== Uncharacterized protein (CTHT_0059960) in Chaetomium thermophilum ==

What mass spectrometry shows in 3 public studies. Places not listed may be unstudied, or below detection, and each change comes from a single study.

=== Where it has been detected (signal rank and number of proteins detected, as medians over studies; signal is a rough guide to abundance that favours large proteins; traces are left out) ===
- cultured cells  rank 1100 of 5000 (1 study)
- mycelium  rank 1000 of 3700 (1 study)

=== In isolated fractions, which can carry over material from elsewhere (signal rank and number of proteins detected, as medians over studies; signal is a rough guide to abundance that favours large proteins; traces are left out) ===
- cultured cells, high-molecular-weight SEC fractions  rank 440 of 3000 (1 study)